## LOC107950133 Luminal binding protein, Gossypium hirsutum

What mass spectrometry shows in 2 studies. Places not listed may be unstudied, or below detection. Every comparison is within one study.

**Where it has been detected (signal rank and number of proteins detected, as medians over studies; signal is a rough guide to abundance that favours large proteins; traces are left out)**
  pollen, tetrad stage	rank 35 of 4400 (1 study)
  mature pollen	rank 51 of 4400 (1 study)
  pollen, uninucleate microspore stage	rank 56 of 4400 (1 study)
  pollen	rank 36 of 810 (1 study)
  pollen, binucleate microspore stage	rank 100 of 4500 (1 study)
  anther	rank 260 of 3100 (1 study)
  leaf	rank 960 of 3000 (1 study)